**Mus musculus Tubb4a Tubulin beta-4A chain**

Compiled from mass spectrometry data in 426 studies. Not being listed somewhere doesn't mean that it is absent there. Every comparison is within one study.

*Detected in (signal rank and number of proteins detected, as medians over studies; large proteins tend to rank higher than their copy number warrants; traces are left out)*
brainstem: rank 10 of 5000 (2 studies, 5 to 16)
lung adenocarcinoma cells: rank 21 of 5500 (1 study)
CGR8 cells: rank 22 of 6000 (1 study)
colon (Mus musculus with Citrobacter rodentium): rank 20 of 4700 (1 study)
neocortex: rank 21 of 5100 (1 study)
hippocampal CA pyramidal cell layer: rank 23 of 3800 (1 study)
corpus callosum: rank 28 of 5100 (2 studies, 13 to 42)
frontal cortex: rank 33 of 4200 (3 studies, 15 to 89)
spinal cord macrophages: rank 52 of 8400 (1 study)
hematopoietic progenitor cells: rank 48 of 6600 (1 study)
spinal cord: rank 49 of 3300 (6 studies, 39 to 240)
cortical neurons (Mus musculus with West Nile virus): rank 65 of 4800 (1 study)
granulosa cells: rank 55 of 3200 (1 study)
hippocampal graft (Homo sapiens with Mus musculus): rank 85 of 7600 (1 study)
cerebellum: rank 60 of 3600 (11 studies, middle half 20 to 82)
dentate gyrus granule cell layer: rank 63 of 3700 (1 study)
blood myeloid cells: rank 81 of 6000 (1 study)
midbrain: rank 76 of 5100 (1 study)
striatum: rank 75 of 4700 (11 studies, middle half 63 to 96)
hypothalamus: rank 69 of 3900 (9 studies, middle half 44 to 96)
tendon: rank 53 of 2300 (1 study)
olfactory bulb: rank 68 of 3600 (3 studies, 25 to 100)
MIN6 cells: rank 100 of 8300 (1 study)
hippocampal neurons: rank 110 of 7300 (2 studies, 33 to 180)
superior mesenteric artery: rank 69 of 2400 (1 study)
motor cortex: rank 65 of 2100 (1 study)
visceral adipose tissue: rank 130 of 8700 (1 study)
subcutaneous adipose tissue: rank 140 of 8700 (1 study)
cortical GFP-negative cells: rank 95 of 3900 (2 studies, 93 to 97)
forebrain: rank 100 of 4700 (2 studies, 72 to 140)
dentate gyrus: rank 95 of 3800 (2 studies, 27 to 160)
brain: rank 110 of 4700 (46 studies, middle half 52 to 210)
caudate putamen: rank 61 of 1500 (1 study)
Purkinje cells: rank 83 of 2600 (1 study)
cortex: rank 85 of 2500 (5 studies, 40 to 600)
hippocampus: rank 110 of 4000 (48 studies, middle half 66 to 220)
ventral mesencephalon: rank 66 of 1500 (1 study)
forebrain excitatory neurons: rank 120 of 4700 (1 study)
medial forebrain bundle: rank 69 of 1500 (1 study)
cerebral cortex: rank 120 of 4400 (16 studies, middle half 60 to 170)
prefrontal cortex: rank 140 of 5600 (4 studies, 6 to 500)
nucleus accumbens: rank 96 of 1700 (4 studies, 80 to 150)
Th2 cells: rank 200 of 7100 (1 study)
medial prefrontal cortex: rank 130 of 2400 (1 study)
mixed forebrain culture: rank 150 of 3300 (1 study)
Hepa 1-6 cells: rank 210 of 6100 (2 studies, 170 to 250)
late 2-cell embryo: rank 200 of 5200 (2 studies, 170 to 230)
late 1-cell embryo: rank 200 of 5200 (2 studies, 150 to 260)
cortico-hippocampal neurons: rank 180 of 3800 (1 study)
tenocytes: rank 230 of 6200 (1 study)
ventral tegmental area: rank 170 of 3200 (1 study)
MII oocytes: rank 220 of 5200 (2 studies, 200 to 240)
pancreas: rank 260 of 7000 (3 studies, 61 to 3300)
primary neurons: rank 230 of 5000 (2 studies, 94 to 370)
thalamus: rank 240 of 5200 (2 studies, 58 to 410)
brain interstitial fluid: rank 76 of 510 (1 study)
hippocampal slice culture: rank 140 of 1800 (1 study)
dendritic cells: rank 82 of 560 (1 study)
astrocytes: rank 310 of 6800 (2 studies, 97 to 510)
GT1-7 cells: rank 260 of 4200 (1 study)
cortical neurons: rank 300 of 4900 (9 studies, middle half 120 to 400)
retina: rank 260 of 3800 (14 studies, middle half 170 to 510)
neural retina: rank 360 of 6200 (2 studies, 140 to 580)
cerebral microvessels: rank 230 of 2300 (1 study)
primary myoblasts: rank 380 of 6000 (1 study)
somatosensory cortex: rank 88 of 250 (1 study)
peripheral nerve: rank 310 of 2900 (1 study)
ovary: rank 510 of 7900 (1 study)
neuroblastoma tumor: rank 520 of 8200 (2 studies, 110 to 930)
inhibitory forebrain neurons: rank 350 of 3800 (1 study)
cultured hippocampal neurons: rank 430 of 4400 (1 study)
circle of Willis: rank 400 of 4000 (1 study)
sciatic nerve: rank 380 of 3300 (3 studies, 370 to 460)
suprachiasmatic nucleus: rank 260 of 1500 (1 study)
dorsal root ganglion: rank 600 of 7600 (2 studies, 200 to 1000)
brown adipose tissue: rank 540 of 6000 (5 studies, 200 to 3400)
intestinal epithelial cells: rank 720 of 7300 (1 study)
embryonic cerebral cortex: rank 680 of 6200 (2 studies, 380 to 980)
oocytes: rank 460 of 2800 (4 studies, 35 to 780)
gastrocnemius muscle: rank 640 of 4100 (3 studies, 140 to 2300)
AML12 cells: rank 630 of 3700 (1 study)
1-cell embryo: rank 440 of 1500 (1 study)
brain endothelial cells: rank 790 of 4900 (4 studies, 340 to 1400)
glomerulus: rank 980 of 6300 (3 studies, 590 to 3100)
bone marrow-derived macrophages: rank 1000 of 6300 (4 studies, 260 to 3400)
cerebrospinal fluid: rank 590 of 2200 (1 study)
cardiomyocytes: rank 720 of 3200 (2 studies, 520 to 910)
forearm bone: rank 1000 of 6400 (1 study)
colon: rank 1300 of 8800 (3 studies, 120 to 4200)
bone marrow: rank 1200 of 7600 (2 studies, 190 to 2200)
T cells: rank 1200 of 7400 (1 study)
iKras PDAC cells: rank 980 of 5100 (1 study)
embryo head: rank 1200 of 7400 (1 study)
CLU177 cells: rank 900 of 4100 (1 study)
cancer-associated fibroblasts: rank 1100 of 5500 (1 study)
hepatocytes: rank 1100 of 4800 (2 studies, 690 to 1500)
pancreatic islets: rank 1400 of 7200 (4 studies, 1100 to 2300)
IMG microglial cells: rank 1500 of 8100 (1 study)
femur: rank 1000 of 3700 (2 studies, 470 to 1600)
embryonic fibroblasts: rank 1400 of 6900 (7 studies, 24 to 4300)
lung: rank 1300 of 6000 (16 studies, middle half 1100 to 2000)
soleus muscle: rank 1100 of 4500 (4 studies, 160 to 1600)
heart: rank 1200 of 4800 (9 studies, middle half 270 to 2600)
pelvis: rank 1400 of 6100 (1 study)
skeletal muscle: rank 1200 of 3800 (7 studies, 380 to 3600)
C2C12 cells: rank 1500 of 6100 (2 studies, 390 to 2600)
Y1 cells: rank 1100 of 3400 (1 study)
retinal progenitor cells: rank 1300 of 4700 (1 study)
jejunum: rank 1400 of 5400 (3 studies, 190 to 3400)
thoracic aorta: rank 1700 of 7900 (1 study)
calvaria: rank 1300 of 4600 (1 study)
microglia: rank 1500 of 6100 (8 studies, middle half 110 to 2400)
cochlea: rank 750 of 1300 (1 study)
aorta: rank 940 of 1900 (3 studies, 210 to 1000)
cardiac endothelial cells: rank 1000 of 2100 (1 study)
NCU10K cells: rank 1300 of 3600 (1 study)
cortical cultures: rank 1500 of 4200 (1 study)
subcutaneous white adipose tissue: rank 1800 of 6100 (3 studies, 1600 to 2100)
aortic root: rank 1200 of 2400 (1 study)
neural stem cells: rank 1900 of 6000 (2 studies, 660 to 3100)
embryo: rank 1800 of 5400 (2 studies, 370 to 3300)
small intestine: rank 2000 of 6000 (2 studies, 1100 to 2900)
stomach: rank 2300 of 7700 (3 studies, 2100 to 3700)
lung tumor: rank 1900 of 5000 (2 studies, 1000 to 2800)
tail tendon: rank 1400 of 2300 (1 study)
large intestine: rank 2400 of 7300 (1 study)
cortical cultures (Mus musculus with Human alphaherpesvirus 1): rank 1800 of 4100 (1 study)
small cell lung cancer cells: rank 2200 of 5700 (1 study)
full-grown oocytes: rank 2000 of 4200 (1 study)
testis: rank 3000 of 8500 (4 studies, 770 to 7200)
posterior presomitic mesoderm: rank 2800 of 7400 (1 study)
muscle: rank 2000 of 3500 (1 study)
gonadal adipose tissue: rank 2700 of 6400 (1 study)
blood plasma: rank 1700 of 2400 (1 study)
spleen: rank 3200 of 8200 (4 studies, 79 to 4200)
RAW264.7 cells: rank 2500 of 5100 (2 studies, 2400 to 2600)
anterior presomitic mesoderm: rank 3100 of 7500 (1 study)
epididymal white adipose tissue: rank 3000 of 6700 (2 studies, 1900 to 4100)
spinal cord neural stem cells: rank 2900 of 5400 (1 study)
somites: rank 3500 of 7500 (1 study)
blood progenitor cells: rank 3800 of 8300 (1 study)
cecum: rank 2700 of 4200 (1 study)
cardiac outflow tract: rank 3300 of 6200 (1 study)
neural progenitor cells: rank 2900 of 4600 (2 studies, 1000 to 4800)
spinal cord stem cell cultures: rank 3100 of 4900 (1 study)
adipose tissue: rank 3700 of 6500 (1 study)
kidney: rank 3900 of 6800 (7 studies, 89 to 4400)
cytotoxic T cells: rank 3900 of 6700 (2 studies, 3200 to 4700)
B cells: rank 4200 of 7500 (1 study)
gonadal white adipocytes: rank 4500 of 7600 (1 study)
hepatoma cells: rank 4800 of 8600 (1 study)
ML-1 cells: rank 4700 of 7100 (1 study)
glomeruli: rank 6500 of 9700 (1 study)

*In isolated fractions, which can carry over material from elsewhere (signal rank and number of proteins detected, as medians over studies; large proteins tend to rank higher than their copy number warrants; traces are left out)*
cerebral cortex, cytosol: rank 8 of 8200 (1 study)
hippocampus, cytosol: rank 8 of 7800 (1 study)
cerebral cortex, synaptosomes: rank 10 of 8100 (1 study)
hippocampus, soluble fraction: rank 13 of 1500 (1 study)
brain, synaptosomes: rank 16 of 1800 (1 study)
Melan-A cells, extracellular vesicles: rank 14 of 830 (1 study)
inferior colliculus, synaptosome-enriched P2 fraction: rank 39 of 4700 (1 study)
cerebellum, synaptic membranes: rank 33 of 3000 (1 study)
brain, pericentric heterochromatin: rank 40 of 2800 (1 study)
brain and spinal cord, myelin: rank 51 of 4400 (1 study)
brain, amyloid plaques: rank 19 of 610 (1 study)
B16-F10 cells, extracellular vesicles: rank 31 of 1300 (1 study)
67NR cells, extracellular vesicles: rank 21 of 510 (1 study)
brain, nucleus: rank 40 of 1600 (2 studies, 35 to 44)
striatum, synaptosomes: rank 66 of 4300 (2 studies, 16 to 120)
brain, myelin: rank 27 of 640 (5 studies, 18 to 180)
spinal cord, insoluble fraction: rank 74 of 3800 (1 study)
cultured cancer cell lines, extracellular vesicles: rank 45 of 1400 (1 study)
hippocampus, synaptic membranes: rank 72 of 2900 (1 study)
small intestinal epithelial cells, cytosol: rank 100 of 4900 (1 study)
mesothelial cells, cytosol: rank 110 of 4200 (1 study)
brain endothelial cells, extracellular vesicles: rank 140 of 4900 (1 study)
hippocampus, plaque penumbra 2: rank 46 of 440 (1 study)
hippocampus, synaptosomes: rank 130 of 3100 (5 studies, 16 to 410)
retina, membranes: rank 130 of 2600 (2 studies, 74 to 190)
mesothelial cells, membranes: rank 200 of 6000 (1 study)
hippocampus, plaque penumbra 1: rank 50 of 360 (1 study)
brain, extracellular vesicles: rank 99 of 1300 (5 studies, 16 to 160)
cortical neuron neurites, neurites: rank 200 of 4500 (1 study)
pancreatic stellate cells, culture medium: rank 47 of 260 (1 study)
synaptosomes: rank 150 of 2300 (2 studies, 140 to 150)
prefrontal cortex, synaptic membranes: rank 170 of 3100 (1 study)
brain, ribosomes: rank 61 of 340 (1 study)
brain, mitochondria: rank 160 of 2400 (3 studies, 100 to 220)
striatum, extracellular vesicles: rank 99 of 790 (1 study)
cortical neurons, membranes: rank 180 of 1900 (1 study)
striatum, synaptic membranes: rank 220 of 2700 (2 studies, 150 to 280)
hippocampus, P2 membrane fraction: rank 240 of 2900 (1 study)
hippocampus, senile plaques: rank 73 of 250 (1 study)
retina outer nuclear layer, outer nuclear layer: rank 270 of 3200 (1 study)
C2C12 cells, cytoplasm: rank 400 of 6900 (1 study)
cortical neuron soma, soma: rank 380 of 5800 (1 study)
brain, membranes: rank 310 of 3900 (3 studies, 6 to 550)
neocortex, 80S ribosomes: rank 240 of 2200 (1 study)
cancer-associated fibroblasts, culture medium: rank 300 of 3400 (1 study)
striatum synaptosomes, synaptosomes: rank 270 of 2500 (1 study)
liver, nucleus: rank 310 of 2800 (1 study)
frontal cortex, synaptosomes: rank 320 of 3000 (1 study)
brain, synaptoneurosomes: rank 390 of 4300 (1 study)
C2C12 cells, nucleus: rank 470 of 5800 (1 study)
small intestinal epithelial cells, membranes: rank 510 of 6400 (1 study)
sciatic nerve, myelin: rank 200 of 1000 (1 study)
hippocampus, FACS-sorted mossy fiber synaptosomes: rank 330 of 2400 (1 study)
neocortex, polysomes: rank 300 of 2000 (1 study)
cortical neurons, axons: rank 250 of 1100 (1 study)
retina photoreceptor segments, photoreceptor segments: rank 410 of 3000 (1 study)
cerebellar neurons, axons: rank 270 of 1100 (1 study)
tail tendon, soluble fraction: rank 420 of 2600 (1 study)
bone marrow, cytoplasm: rank 720 of 7300 (1 study)
forebrain excitatory neurons, nucleus: rank 390 of 2100 (1 study)
hippocampus, autophagic vesicles: rank 390 of 1800 (1 study)
lung, nuclear extract: rank 810 of 7400 (1 study)
liver, pericentric heterochromatin: rank 500 of 2100 (1 study)
embryonic stem cells, chromatin: rank 1000 of 7900 (1 study)
forebrain, integral membranes: rank 570 of 1900 (1 study)
brain microvessels, microvascular fragments: rank 1400 of 9100 (1 study)
cerebral cortex, synaptoneurosomes: rank 1100 of 5500 (2 studies, 260 to 2000)

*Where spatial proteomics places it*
actin-binding proteins: cortical neurons, primary neurons

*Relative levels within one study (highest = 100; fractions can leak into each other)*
cerebellum 100, telencephalon 90, lung 23, skeletal muscle 20, down to liver 11
brain 100, kidney 8, liver 6
4-cell embryo 100, late 1-cell embryo 99, late 2-cell embryo 86, 8-cell embryo 84, down to blastocyst 44
brain nucleus 100, brain pericentric heterochromatin 100, liver nucleus 10, liver pericentric heterochromatin 4
microglia 100, cultured microglia 3
brain 100, kidney 20, liver 15
brain 100, lung 13, kidney 8, subcutaneous white adipose tissue 8, down to skeletal muscle 2
fractions of neural stem cells: cytosol 100, whole 58, nucleus 19
fractions of 4T1 cells: large extracellular vesicles 100, blebbisomes 83, small extracellular vesicles 82, 2800 g pellet 52, down to motile vesicles 6

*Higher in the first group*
4 weeks vs 1 week of age, in brain of C57BL/6J mice: 3.1× (n=9)
K3 tauopathy model vs wild type, both vehicle-treated, in left brain hemisphere (without cerebellum) of male mice: 1.3× (n=4)
treated vs untreated, in distal colon of mice: 1.6× (n=8)
Neisseria OMVs (50 µg/mL, 24 h) vs PBS, in mouse macrophages in culture: 4.4× (n=3)
E17 vs E15.5, in polysome fraction from neocortex of CD-1 mice: 1.7× (n=3)
postnatal day 5 vs day 2, in oocytes isolated from mouse ovaries: 2.8× (n=6)

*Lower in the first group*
high-fat diet vs normal chow diet, in aorta arch of adult male Ldlr-/- mice: 1.6× (n=5)
high-fat diet vs regular chow diet, 6 months, in aorta of Ldlr-deficient mice: 2.6× (n=4)
Compound 27 Elovl1 inhibitor (7 days) vs vehicle, in membrane fraction of bone marrow cells from INR leukemic mice co-cultured with bone marrow endothelial cells: 1.9× (n=3)
neonatal vs normal-hearing adult, in cochleae of male BALB/c mice vs cochleae of adult male BALB/c mice: 2.2× (n=3)
DSS colitis day 38 vs healthy, in decellularized extracellular matrix of colon from mice: 1.8× (n=5)
CYLD-deficient vs wild-type, day 3 of reprogramming, in mouse embryonic fibroblasts and early iPSC colonies during reprogramming with Yamanaka factors: 2.4× (n=3)
heterozygous Chchd10 mutant knock-in vs wild type, in heart tissue of mice: 1.7× (n=4)
wild-type Citrobacter rodentium infection vs uninfected, in intestinal epithelial cells isolated from the colon of mice: 1.6× (n=2)
Coxiella burnetii infection vs uninfected, in extracellular vesicles from J774 mouse macrophage cultures: 1.7×
4 weeks vs 1 week of age, in kidney of C57BL/6J mice: 6.2× (n=10)
bleomycin-induced fibrosis at day 28 vs healthy day 0, in lung tissue of mice: 1.7× (n=4)
bleomycin vs saline, in Vcan heterozygous mice, in lung tissue of mice: 1.8× (n=3)
4F mini-oocytes (day 21) vs in vivo fully grown oocytes, in oocyte-like cells (mini-oocytes) induced in culture from mouse embryonic stem cells vs fully grown oocytes collected from ovaries of mice: quantified only in In vivo oocytes (n=3)
Mettl9 knockout vs wild type, in neural stem cells differentiated in culture from mouse E14 embryonic stem cells: 3.2× (n=3)
low-pain neuromas vs uninjured intact nerves, in sciatic nerve tissue of adult mice: 1.3× (n=6)
high-pain neuromas vs uninjured intact nerves, in sciatic nerve tissue of adult mice: 1.4× (n=6)

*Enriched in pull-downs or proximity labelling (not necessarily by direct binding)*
anti-gephyrin antibody 3B11 pull-down vs control IgG pull-down, in pull-downs with anti-gephyrin or control binders from cortex and hippocampus lysates of adult C57BL/6J mice vs pull-downs with control IgG from cortex and hippocampus lysates of adult C57BL/6J mice: 5.2× (n=3, technical repeats)
anti-gephyrin DARPin-hFc 27F3 pull-down vs control DARPin E3_5-hFc pull-down, in pull-downs with anti-gephyrin or control binders from cortex and hippocampus lysates of adult C57BL/6J mice: 2.7× (n=3, technical repeats)
anti-gephyrin DARPin-hFc 27G2 pull-down vs control DARPin E3_5-hFc pull-down, in pull-downs with anti-gephyrin or control binders from cortex and hippocampus lysates of adult C57BL/6J mice: 3.2× (n=3, technical repeats)
alpha-adducin pull-down vs control IgG, in co-immunoprecipitates from cultured mouse hippocampal neurons (DIV 20): quantified only in adducin bait (n=2)
PSD95-FLAG pull-down vs no-FLAG control, in anti-FLAG pull-downs from hippocampus of P150 mice: quantified only in P150 hippocampus WT (n=3)
APEX2 labeling vs APEX2-negative control, in streptavidin pull-downs from medial forebrain bundle of adult mice with APEX2 expressed in dopaminergic neurons: 2.3× (n=4)
Advillin-Cre TurboID vs Cre-negative control, both given biotin water, in streptavidin pull-downs from plantar paw skin of adult mice fed biotin water: quantified only in TurboID peripheral terminals (n=9)
anti-DDX41 pull-down from wild-type vs IgG control pull-down, in anti-DDX41 or IgG immunoprecipitates from mouse retina: 2.4× (n=4)
APEX2 labeling vs APEX2-negative control, in streptavidin pull-downs from ventral midbrain of adult mice with APEX2 expressed in dopaminergic neurons: 7.2× (n=4)

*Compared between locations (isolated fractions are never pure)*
MoVes vs small EVs, in extracellular vesicles from mouse 4T1 breast cancer cells: 11× lower (n=3)
MoVes vs large EVs, in extracellular vesicles from mouse 4T1 breast cancer cells: 18× lower (n=3)
MDVs vs parental mitochondria, PINK1 knockout, in Mus musculus brain: 2.7× lower (n=3)
brain capillary fraction vs whole brain lysate, in Mus musculus: 6.1× lower (n=4)
isolated brain endothelial cells vs full brain tissue, in Mus musculus: 24× lower (n=4)
dentate gyrus granule cells vs CA pyramidal cells, in Mus musculus: 1.9× lower (n=2)
kidney vs brain, in Mus musculus: 13× lower (n=2)
kidney vs brain, in Mus musculus: 5.1× lower (n=2)
liver vs brain, in Mus musculus: 17× lower (n=2)
liver vs brain, in Mus musculus: 6.9× lower (n=2)
lung vs liver, ZT7, in Mus musculus nuclear extract: 18× higher (n=3)
lung vs liver, ZT10, in Mus musculus nuclear extract: 13× higher (n=3)
nucleus vs whole cell input, in mouse neural stem cells: 2.7× lower (n=4)
nucleus vs cytosol, in mouse neural stem cells: 4.9× lower (n=4)
epithelial cell-enriched fraction vs whole jejunum tissue, in Mus musculus: 1.6× lower (n=9)